Oryza sativa OsJ_05944 – K Homology domain-containing protein

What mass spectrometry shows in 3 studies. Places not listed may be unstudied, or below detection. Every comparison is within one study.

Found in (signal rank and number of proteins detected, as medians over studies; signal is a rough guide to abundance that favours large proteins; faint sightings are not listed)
  cultured cells — no. 840 of 1900 (1 study)
  leaf — no. 1800 of 7700 (2 studies, 1600 to 2000)
  seed — no. 4200 of 6000 (1 study)

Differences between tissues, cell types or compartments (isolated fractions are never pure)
  Oryza sativa; seed vs leaf: 3.5× lower (n=3)